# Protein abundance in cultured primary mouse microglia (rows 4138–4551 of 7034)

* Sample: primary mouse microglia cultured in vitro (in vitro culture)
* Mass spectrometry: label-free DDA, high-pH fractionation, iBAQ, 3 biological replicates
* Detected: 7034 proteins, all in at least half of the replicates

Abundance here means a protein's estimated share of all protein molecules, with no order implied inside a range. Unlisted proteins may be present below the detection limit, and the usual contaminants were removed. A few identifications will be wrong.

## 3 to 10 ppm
* Aamdc, Mth938 domain-containing protein
* Acad10, Acyl-CoA dehydrogenase family member 10
* Acbd6, Acyl-CoA-binding domain-containing protein 6
* Accs, 1-aminocyclopropane-1-carboxylate synthase-like protein 1
* Adam15, Disintegrin and metalloproteinase domain-containing protein 15
* Adnp, Activity-dependent neuroprotector homeobox protein
* Agap1, Arf-GAP with GTPase, ANK repeat and PH domain-containing protein 1
* Agpat4, 1-acyl-sn-glycerol-3-phosphate acyltransferase delta
* Ahsa2, Activator of 90 kDa heat shock protein ATPase homolog 2
* Akap13, A-kinase anchor protein 13
* Alg13, UDP-N-acetylglucosamine transferase subunit ALG13
* Anapc5, Anaphase-promoting complex subunit 5
* Ankhd1, Ankyrin repeat and KH domain containing 1
* Ankmy2, Ankyrin repeat and MYND domain-containing protein 2
* Antxr2, Anthrax toxin receptor 2
* Ap4m1, AP-4 complex subunit mu-1
* Ap4s1, AP-4 complex subunit sigma-1
* Ap5b1, AP-5 complex subunit beta-1
* Apaf1, Apoptotic protease-activating factor 1
* App, Amyloid-beta precursor protein
* Arhgap5, Rho GTPase-activating protein 5
* Arhgef18, Rho guanine nucleotide exchange factor 18
* Arl6ip4, ADP-ribosylation factor-like protein 6-interacting protein 4
* Arsk, Arylsulfatase K
* Ascc3, Activating signal cointegrator 1 complex subunit 3
* Atl2, Atlastin-2
* B3gat3, Galactosylgalactosylxylosylprotein 3-beta-glucuronosyltransferase 3
* Bckdk, Branched-chain alpha-ketoacid dehydrogenase kinase
* Bcl2l1, Bcl-2-like protein 1
* Bhmt, Betaine--homocysteine S-methyltransferase 1
* Birc6, Dual E2 ubiquitin-conjugating enzyme/E3 ubiquitin-protein ligase BIRC6
* Bloc1s4, Biogenesis of lysosome-related organelles complex 1 subunit 4
* Bltp3b, Bridge-like lipid transfer protein family member 3B
* Borcs6, BLOC-1-related complex subunit 6
* Bpnt2, Golgi-resident adenosine 3',5'-bisphosphate 3'-phosphatase
* Brap, BRCA1-associated protein
* Bscl2, Seipin
* Btaf1, B-TFIID TATA-box binding protein associated factor 1
* Btrc, F-box/WD repeat-containing protein 1A
* Cadm1, Cell adhesion molecule 1
* Camkk2, Calcium/calmodulin-dependent protein kinase kinase 2
* Camlg, Guided entry of tail-anchored proteins factor CAMLG
* Carnmt1, Carnosine N-methyltransferase
* Casp9, Caspase-9
* Cav2, Caveolin-2
* Ccdc127, Coiled-coil domain-containing protein 127
* Ccdc167, Coiled-coil domain-containing protein 167
* Ccm2, Cerebral cavernous malformations protein 2 homolog
* Ccr5, C-C chemokine receptor type 5
* Cd22, B-cell receptor CD22
* Cd244, Natural killer cell receptor 2B4
* Cdc123, Translation initiation factor eIF2 assembly protein
* Cdh2, Cadherin-2
* Cerk, Ceramide kinase
* Cers5, Ceramide synthase 5
* Cfap418, Cilia- and flagella-associated protein 418
* Chmp7, Charged multivesicular body protein 7
* Chuk, Inhibitor of nuclear factor kappa-B kinase subunit alpha
* Ciao3, Cytosolic iron-sulfur assembly component 3
* Cisd3, CDGSH iron-sulfur domain-containing protein 3, mitochondrial
* Clasp1, CLIP-associating protein 1
* Clcn3, H(+)/Cl(-) exchange transporter 3
* Clcn5, H(+)/Cl(-) exchange transporter 5
* Cluh, Clustered mitochondria protein homolog
* Cnnm3, Metal transporter CNNM3
* Cnot4, CCR4-NOT transcription complex subunit 4
* Cntn1, Contactin-1
* Coa3, Cytochrome c oxidase assembly factor 3 homolog, mitochondrial
* Coa5, Cytochrome c oxidase assembly factor 5
* Cog3, Conserved oligomeric Golgi complex subunit 3
* Cog6, Conserved oligomeric Golgi complex subunit 6
* Col18a1, Collagen alpha-1(XVIII) chain
* Col2a1, Collagen alpha-1(II) chain
* Coq5, 2-methoxy-6-polyprenyl-1,4-benzoquinol methylase, mitochondrial
* Cox15, Heme A synthase COX15
* Cox16, Cytochrome c oxidase assembly protein COX16 homolog, mitochondrial
* Cpeb2, Cytoplasmic polyadenylation element-binding protein 2
* Cpne2, Copine-2
* Crtac1, Cartilage acidic protein 1
* Csnk1e, Casein kinase I isoform epsilon
* Cul4a, Cullin-4A
* Cwc22, Pre-mRNA-splicing factor CWC22 homolog
* Cyb561a3, Lysosomal membrane ascorbate-dependent ferrireductase CYB561A3
* Cyb5r4, Cytochrome b5 reductase 4
* Cyhr1, Cysteine and histidine-rich protein 1
* Dclk1, Serine/threonine-protein kinase DCLK1
* Dctd, Deoxycytidylate deaminase
* Def6, Differentially expressed in FDCP 6
* Des, Desmin
* Dhx37, DEAH (Asp-Glu-Ala-His) box polypeptide 37
* Dhx38, Pre-mRNA-splicing factor ATP-dependent RNA helicase PRP16
* Diablo, Diablo IAP-binding mitochondrial protein
* Dimt1, Dimethyladenosine transferase
* Dmap1, DNA methyltransferase 1-associated protein 1
* Dnaja4, DnaJ homolog subfamily A member 4
* Dop1b, Protein DOP1B
* Dpy19l4, Probable C-mannosyltransferase DPY19L4
* Dsp, Desmoplakin
* Dtd1, D-aminoacyl-tRNA deacylase 1
* Dus2, tRNA-dihydrouridine(20) synthase [NAD(P)+]-like
* Dyrk1a, Dual specificity tyrosine-phosphorylation-regulated kinase 1A
* Ears2, Nondiscriminating glutamyl-tRNA synthetase EARS2, mitochondrial
* Ecm1, Extracellular matrix protein 1
* Eed, Polycomb protein EED
* Eef1akmt2, EEF1A lysine methyltransferase 2
* Eif2d, Eukaryotic translation initiation factor 2D
* Elac2, Zinc phosphodiesterase ELAC protein 2
* Eloa, Elongin-A
* Elp2, Elongator complex protein 2
* Enah, Protein enabled homolog
* Eng, Endoglin
* Enpp4, Bis(5'-adenosyl)-triphosphatase enpp4
* Eri1, 3'-5' exoribonuclease 1
* Etnk1, Ethanolamine kinase 1
* Fam168a, Protein FAM168A
* Fam32a, Protein FAM32A
* Fbxo3, F-box only protein 3
* Fbxo4, F-box only protein 4
* Fchsd1, F-BAR and double SH3 domains protein 1
* Fchsd2, F-BAR and double SH3 domains protein 2
* Fig4, Polyphosphoinositide phosphatase
* Fkbp1b, Peptidyl-prolyl cis-trans isomerase FKBP1B
* Fkbp7, Peptidyl-prolyl cis-trans isomerase FKBP7
* Fntb, Protein farnesyltransferase subunit beta
* Galnt12, Polypeptide N-acetylgalactosaminyltransferase 12
* Gdpgp1, GDP-D-glucose phosphorylase 1
* Get1, Guided entry of tail-anchored proteins factor 1
* Gnpat, Dihydroxyacetone phosphate acyltransferase
* Golph3l, Golgi phosphoprotein 3-like
* Gpx8, Probable glutathione peroxidase 8
* Grsf1, G-rich sequence factor 1
* Gtf3c4, General transcription factor 3C polypeptide 4
* Guf1, Translation factor Guf1, mitochondrial
* Hat1, Histone acetyltransferase type B catalytic subunit
* Hddc2, 5'-deoxynucleotidase HDDC2
* Hdhd5, Haloacid dehalogenase-like hydrolase domain-containing 5
* Heatr5b, HEAT repeat-containing protein 5B
* Hectd1, E3 ubiquitin-protein ligase HECTD1
* Hmg20a, High mobility group protein 20A
* Hmgn3, High mobility group nucleosome-binding domain-containing protein 3
* Hmgn5, High mobility group nucleosome-binding domain-containing protein 5
* Homer3, Homer protein homolog 3
* Hps6, BLOC-2 complex member HPS6
* Hspa2, Heat shock-related 70 kDa protein 2
* Ier3ip1, Immediate early response 3-interacting protein 1
* Igfbp7, Insulin-like growth factor-binding protein 7
* Il1rn, Interleukin-1 receptor antagonist protein
* Ints3, Integrator complex subunit 3
* Ipo11, Importin-11
* Itfg1, T-cell immunomodulatory protein
* Itga3, Integrin alpha-3
* Iws1, Protein IWS1 homolog
* Jmjd6, Bifunctional arginine demethylase and lysyl-hydroxylase JMJD6
* Keap1, Kelch-like ECH-associated protein 1
* Kif21b, Kinesin-like protein KIF21B
* Kifap3, Kinesin-associated protein 3
* Klhl22, Kelch-like protein 22
* Klhl25, Kelch-like protein 25
* Kyat3, Kynurenine--oxoglutarate transaminase 3
* Lacc1, Purine nucleoside phosphorylase LACC1
* Lars2, Probable leucine--tRNA ligase, mitochondrial
* Lcat, Phosphatidylcholine-sterol acyltransferase
* Leo1, RNA polymerase-associated protein LEO1
* Limd1, LIM domain-containing protein 1
* Llgl1, Lethal(2) giant larvae protein homolog 1
* Llgl2, LLGL scribble cell polarity complex component 2
* Lsg1, Large subunit GTPase 1 homolog
* Luc7l, Putative RNA-binding protein Luc7-like 1
* Macroh2a2, Core histone macro-H2A.2
* Mad2l1, Mitotic spindle assembly checkpoint protein MAD2A
* Man1b1, Endoplasmic reticulum mannosyl-oligosaccharide 1,2-alpha-mannosidase
* Mcmbp, Mini-chromosome maintenance complex-binding protein
* Mdp1, Magnesium-dependent phosphatase 1
* Med15, Mediator of RNA polymerase II transcription subunit 15
* Med27, Mediator of RNA polymerase II transcription subunit 27
* Mettl16, RNA N(6)-adenosine-methyltransferase METTL16
* Mettl26, Methyltransferase-like 26
* Mfsd12, Major facilitator superfamily domain-containing protein 12
* Mgp, Matrix Gla protein
* Mien1, Migration and invasion enhancer 1
* Mlx, Max-like protein X
* Mmgt2, Membrane magnesium transporter 2
* Mmp14, Matrix metalloproteinase-14
* Mon1b, Vacuolar fusion protein MON1 homolog B
* Mpv17, Mitochondrial inner membrane protein Mpv17
* Mrpl44, Large ribosomal subunit protein mL44
* Mrpl47, Large ribosomal subunit protein uL29m
* Mrpl54, Large ribosomal subunit protein mL54
* Mrps12, Small ribosomal subunit protein uS12m
* Mrps18b, Small ribosomal subunit protein mS40
* Mrps31, Small ribosomal subunit protein mS31
* Mrps9, Small ribosomal subunit protein uS9m
* Msrb2, Methionine-R-sulfoxide reductase B2, mitochondrial
* Mtcl2, Microtubule cross-linking factor 2
* Mthfsd, Methenyltetrahydrofolate synthase domain-containing protein
* Mtmr1, Phosphatidylinositol-3-phosphate phosphatase MTMR1
* Mtmr2, Phosphatidylinositol-3,5-bisphosphate 3-phosphatase MTMR2
* Mycbp, c-Myc-binding protein
* Myh11, Myosin-11
* Myo6, Unconventional myosin-VI
* Nacc1, Nucleus accumbens-associated protein 1
* Nadk2, NAD kinase 2, mitochondrial
* Nanp, N-acylneuraminate-9-phosphatase
* Ncdn, Neurochondrin
* Nckipsd, NCK-interacting protein with SH3 domain
* Ndufaf1, Complex I intermediate-associated protein 30, mitochondrial
* Ndufaf4, NADH dehydrogenase [ubiquinone] 1 alpha subcomplex assembly factor 4
* Nedd4l, E3 ubiquitin-protein ligase NEDD4-like
* Nelfcd, Negative elongation factor D
* Nelfe, Negative elongation factor E
* Nfyb, Nuclear transcription factor Y subunit beta
* Nfyc, Nuclear transcription factor Y subunit gamma
* Nkiras2, NF-kappa-B inhibitor-interacting Ras-like protein 2
* Nlrx1, NLR family member X1
* Nmt2, Glycylpeptide N-tetradecanoyltransferase 2
* Nr2c2ap, Nuclear receptor 2C2-associated protein
* Nt5dc3, 5'-nucleotidase domain-containing protein 3
* Ntmt1, N-terminal Xaa-Pro-Lys N-methyltransferase 1
* Nxt2, NTF2-related export protein 2
* Optn, Optineurin
* Ormdl1, ORM1-like protein 1
* Osbpl1a, Oxysterol-binding protein-related protein 1
* Osbpl3, Oxysterol-binding protein-related protein 3
* Ostm1, Osteopetrosis-associated transmembrane protein 1
* Otud4, OTU domain-containing protein 4
* Pacsin1, Protein kinase C and casein kinase substrate in neurons protein 1
* Pafah2, Platelet-activating factor acetylhydrolase 2, cytoplasmic
* Pan3, PAN2-PAN3 deadenylation complex subunit Pan3
* Pank2, Pantothenate kinase 2, mitochondrial
* Parp4, Protein mono-ADP-ribosyltransferase PARP4
* Patl1, Protein PAT1 homolog 1
* Pdzd8, PDZ domain-containing protein 8
* Pex5, Peroxisomal targeting signal 1 receptor
* Pfdn5, Prefoldin subunit 5
* Phaf1, Phagosome assembly factor 1
* Phf2, Lysine-specific demethylase PHF2
* Phkb, Phosphorylase b kinase regulatory subunit beta
* Pi4kb, Phosphatidylinositol 4-kinase beta
* Pih1d1, PIH1 domain-containing protein 1
* Pip5k1a, Phosphatidylinositol 4-phosphate 5-kinase type-1 alpha
* Plcl2, Inactive phospholipase C-like protein 2
* Pld1, Phospholipase D1
* Plekha1, Pleckstrin homology domain-containing family A member 1
* Plekhm2, Pleckstrin homology domain-containing family M member 2
* Plscr3, Phospholipid scramblase 3
* Plxdc1, Plexin domain-containing protein 1
* Ppfia1, Ppfia1 protein
* Ppil2, RING-type E3 ubiquitin-protein ligase PPIL2
* Ppp1r12b, Protein phosphatase 1 regulatory subunit 12B
* Ppp2r2d, Serine/threonine-protein phosphatase 2A 55 kDa regulatory subunit B delta isoform
* Prkar2b, cAMP-dependent protein kinase type II-beta regulatory subunit
* Prkrip1, PRKR-interacting protein 1
* Prmt3, Protein arginine N-methyltransferase 3
* Prrc2a, Protein PRRC2A
* Psen2, Presenilin-2
* Pstpip1, Proline-serine-threonine phosphatase-interacting protein 1
* Ptpn2, Tyrosine-protein phosphatase non-receptor type 2
* Ptprz1, Receptor-type tyrosine-protein phosphatase zeta
* Pum2, Pumilio homolog 2
* Q9CYI0, Protein Njmu-R1
* Qtrt1, Queuine tRNA-ribosyltransferase catalytic subunit 1
* Rab29, Ras-related protein Rab-7L1
* Rab2b, Ras-related protein Rab-2B
* Rbks, Ribokinase
* Rbm10, RNA-binding protein 10
* Rbm15, RNA-binding protein 15
* Rbm27, RNA-binding protein 27
* Rbsn, Rabenosyn-5
* Rcl1, RNA 3'-terminal phosphate cyclase-like protein
* Relch, RAB11-binding protein RELCH
* Retreg2, Reticulophagy regulator 2
* Rgn, Regucalcin
* Rgs2, Regulator of G-protein signaling 2
* Rilpl2, RILP-like protein 2
* Riox1, Ribosomal oxygenase 1
* Rit1, GTP-binding protein Rit1
* Rnf170, E3 ubiquitin-protein ligase RNF170
* Rnf20, E3 ubiquitin-protein ligase BRE1A
* Rnf214, RING finger protein 214
* Rnf40, E3 ubiquitin-protein ligase BRE1B
* Rnf7, RING-box protein 2
* Rngtt, mRNA-capping enzyme
* Rpa1, Replication protein A 70 kDa DNA-binding subunit
* Rpap3, RNA polymerase II-associated protein 3
* Rpp25l, Ribonuclease P protein subunit p25-like protein
* Rptor, Regulatory-associated protein of mTOR
* Rrad, GTP-binding protein RAD
* Rsrc2, Arginine/serine-rich coiled-coil protein 2
* Rttn, Rotatin
* Rusf1, RUS family member 1
* Rxra, Retinoic acid receptor RXR-alpha
* Sall1, Sal-like protein 1
* Samd4b, Protein Smaug homolog 2
* Sbf1, Myotubularin-related protein 5
* Sco2, Protein SCO2 homolog, mitochondrial
* Scrn3, Secernin-3
* Sdc3, Syndecan-3
* Sec14l2, SEC14-like protein 2
* Selenoi, Ethanolaminephosphotransferase 1
* Selenok, Selenoprotein K
* Selenos, Selenoprotein S
* Senp8, Sentrin-specific protease 8
* Serinc1, Serine incorporator 1
* Serinc3, Serine incorporator 3
* Sfr1, Swi5-dependent recombination DNA repair protein 1 homolog
* Sgk3, Serine/threonine-protein kinase Sgk3
* Sgpp1, Sphingosine-1-phosphate phosphatase 1
* Sidt2, SID1 transmembrane family member 2
* Sirt3, NAD-dependent protein deacetylase sirtuin-3
* Skic2, Superkiller complex protein 2
* Skic3, Superkiller complex protein 3
* Slc11a1, Natural resistance-associated macrophage protein 1
* Slc12a7, Solute carrier family 12 member 7
* Slc25a17, Peroxisomal membrane protein PMP34
* Slc25a25, Mitochondrial adenyl nucleotide antiporter SLC25A25
* Slc25a32, Solute carrier family 25 member 32
* Slc2a6, Solute carrier family 2, facilitated glucose transporter member 6
* Slc41a3, Solute carrier family 41 member 3
* Slc66a2, Solute carrier family 66 member 2
* Slc9a6, Sodium/hydrogen exchanger 6
* Smad2, Mothers against decapentaplegic homolog 2
* Smarca2, SWI/SNF-related matrix-associated actin-dependent regulator of chromatin subfamily A member 2
* Smg8, Nonsense-mediated mRNA decay factor SMG8
* Smpdl3b, Acid sphingomyelinase-like phosphodiesterase 3b
* Sms, Spermine synthase
* Snx10, Sorting nexin-10
* Snx29, Sorting nexin-29
* Spast, Spastin
* Specc1l, Cytospin-A
* Srek1, Splicing regulatory glutamine/lysine-rich protein 1
* Srgn, Serglycin
* Srpk2, SRSF protein kinase 2
* Stag1, Cohesin subunit SA-1
* Stn1, CST complex subunit STN1
* Stx1b, Syntaxin-1B
* Suds3, Sin3 histone deacetylase corepressor complex component SDS3
* Surf1, Surfeit locus protein 1
* Svbp, Small vasohibin-binding protein
* Syf2, Pre-mRNA-splicing factor SYF2
* Tapbpl, Tapasin-related protein
* Tars2, Threonine--tRNA ligase, mitochondrial
* Tatdn1, Deoxyribonuclease TATDN1
* Tbc1d1, TBC1 domain family member 1
* Tbc1d8b, TBC1 domain family member 8B
* Tbck, TBC domain-containing protein kinase-like protein
* Tcf25, Ribosome quality control complex subunit TCF25
* Terf2, Telomeric repeat-binding factor 2
* Tex10, Testis-expressed protein 10
* Tgfbrap1, Transforming growth factor-beta receptor-associated protein 1
* Tifab, TRAF-interacting protein with FHA domain-containing protein B
* Timm17a, Mitochondrial import inner membrane translocase subunit Tim17-A
* Timp2, Metalloproteinase inhibitor 2
* Tlr9, Toll-like receptor 9
* Tmed1, Transmembrane emp24 domain-containing protein 1
* Tmem119, Transmembrane protein 119
* Tmem135, Transmembrane protein 135
* Tmem147, BOS complex subunit TMEM147
* Tmem168, Transmembrane protein 168
* Tmem222, Transmembrane protein 222
* Tmem259, Membralin
* Tmem268, Transmembrane protein 268
* Tmem35b, Transmembrane protein 35B
* Tmlhe, Trimethyllysine dioxygenase, mitochondrial
* Tnip2, TNFAIP3-interacting protein 2
* Toe1, Target of EGR1 protein 1
* Tom1l1, TOM1-like protein 1
* Tom1l2, TOM1-like protein 2
* Top3b, DNA topoisomerase 3-beta-1
* Trappc10, Trafficking protein particle complex subunit 10
* Trappc14, Trafficking protein particle complex subunit 14
* Trip4, Activating signal cointegrator 1
* Trmt10c, tRNA methyltransferase 10 homolog C
* Trub2, Pseudouridylate synthase TRUB2, mitochondrial
* Tsr1, Pre-rRNA-processing protein TSR1 homolog
* Tsr2, Pre-rRNA-processing protein TSR2 homolog
* Tssc4, U5 small nuclear ribonucleoprotein TSSC4
* Tst, Thiosulfate sulfurtransferase
* Ttc4, Tetratricopeptide repeat protein 4
* Tusc3, Dolichyl-diphosphooligosaccharide--protein glycosyltransferase subunit TUSC3
* Tut7, Terminal uridylyltransferase 7
* Tvp23b, Golgi apparatus membrane protein TVP23 homolog B
* Ubap2, Ubiquitin-associated protein 2
* Ube3c, Ubiquitin-protein ligase E3C
* Ubr2, E3 ubiquitin-protein ligase UBR2
* Ubtd1, Ubiquitin domain-containing protein 1
* Uevld, Ubiquitin-conjugating enzyme E2 variant 3
* Unc13d, Protein unc-13 homolog D
* Upf2, Regulator of nonsense transcripts 2
* Use1, Vesicle transport protein USE1
* Usp12, Ubiquitin carboxyl-terminal hydrolase 12
* Usp30, Ubiquitin carboxyl-terminal hydrolase 30
* Utp11, Probable U3 small nucleolar RNA-associated protein 11
* Utrn, Utrophin
* Uvrag, UV radiation resistance-associated protein
* Vav2, Guanine nucleotide exchange factor VAV2
* Wars2, Tryptophan--tRNA ligase, mitochondrial
* Wdfy2, WD repeat and FYVE domain-containing protein 2
* Wdr6, tRNA (34-2'-O)-methyltransferase regulator WDR6
* Whr1, Winged helix repair factor 1
* Wwox, WW domain-containing oxidoreductase
* Xpa, DNA repair protein complementing XP-A cells homolog
* Xpo5, Exportin-5
* Yars2, Tyrosine--tRNA ligase, mitochondrial
* Ythdc1, YTH domain-containing protein 1
* Zc2hc1a, Zinc finger C2HC domain-containing protein 1A
* Zc3h11a, Zinc finger CCCH domain-containing protein 11A
* Zc3h14, Zinc finger CCCH domain-containing protein 14
* Zc3h4, Zinc finger CCCH domain-containing protein 4
* Zdhhc13, Palmitoyltransferase ZDHHC13
* Zdhhc20, Palmitoyltransferase ZDHHC20
* Zdhhc3, Palmitoyltransferase ZDHHC3
* Znf667, Zinc finger protein 667
* Zw10, Centromere/kinetochore protein zw10 homolog
* Zyg11b, Protein zyg-11 homolog B